Rattus norvegicus Lrch4 (Leucine rich repeats and calponin homology domain containing 4)

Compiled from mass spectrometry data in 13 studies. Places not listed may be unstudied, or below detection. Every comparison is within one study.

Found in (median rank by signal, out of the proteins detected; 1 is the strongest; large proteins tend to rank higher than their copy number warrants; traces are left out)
* NR8383 cells; rank 1600 of 6000 (1 study)
* kidney; rank 2100 of 7300 (3 studies, 870 to 4800)
* lung; rank 2600 of 7600 (2 studies, 2300 to 2900)
* glomerulus; rank 3000 of 6200 (1 study)
* thymus; rank 2400 of 3800 (1 study)
* PC12 cells; rank 2500 of 3600 (1 study)
* bone marrow mesenchymal stromal cells; rank 3800 of 7300 (1 study)
* INS-1E cells; rank 4700 of 10000 (1 study)
* testis; rank 3800 of 5600 (1 study)
* kidney tubules; rank 4100 of 5900 (1 study)
* neurointermediate lobe of pituitary; rank 4700 of 6800 (1 study)

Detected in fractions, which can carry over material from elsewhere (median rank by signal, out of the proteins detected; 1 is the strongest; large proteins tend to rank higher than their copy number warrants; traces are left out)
* L6 myoblasts, membranes; rank 1500 of 6200 (1 study)
* INS-1E cells, membranes; rank 2500 of 9300 (1 study)
* INS-1E cells, nucleus; rank 2700 of 9300 (1 study)

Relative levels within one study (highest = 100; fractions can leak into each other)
* kidney 100, lung 83, testis 36
* fractions of INS-1E cells: membranes 100, nucleus 99, whole 37, cytoplasm 4

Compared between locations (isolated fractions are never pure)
* cytoplasm vs total lysate — Rattus norvegicus INS-1E cells — 13× lower (n=3)
* membrane fraction vs total lysate — Rattus norvegicus INS-1E cells — 2.1× higher (n=3)
* nucleus vs total lysate — Rattus norvegicus INS-1E cells — 2.4× higher (n=3)
* tubules vs glomeruli, after ex vivo perifusion — Rattus norvegicus — 2.9× lower (n=3)
* testis vs kidney — Rattus norvegicus — 2.6× lower (n=4)

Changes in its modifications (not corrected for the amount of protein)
* S516 phosphorylation (E9PSW6): hyperosmotic stress vs untreated — differentiated rat L6 myotubes — 1.5× lower (n=3)